Title: PA2196 Probable transcriptional regulator, Pseudomonas aeruginosa

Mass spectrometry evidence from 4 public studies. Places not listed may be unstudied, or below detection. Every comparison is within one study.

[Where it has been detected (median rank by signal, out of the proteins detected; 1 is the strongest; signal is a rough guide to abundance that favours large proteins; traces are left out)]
- cultured cells — no. 2600 of 4000 (2 studies, 2500 to 2700)

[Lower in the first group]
- oxaborole-resistant mutant 11 vs wild type [Pseudomonas aeruginosa cultured in LB medium to early stationary phase]: quantified only in Wild type (n=4)

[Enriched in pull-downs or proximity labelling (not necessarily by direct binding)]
- heme probe IW39 vs DMSO, cells grown in minimal medium [probe-labelled, biotin-enriched proteins from Pseudomonas aeruginosa PAO1 cells]: 2× (n=4)
- heme probe IW02 vs DMSO [probe-labelled, biotin-enriched proteins from Pseudomonas aeruginosa PAO1 cells]: 3.3× (n=4)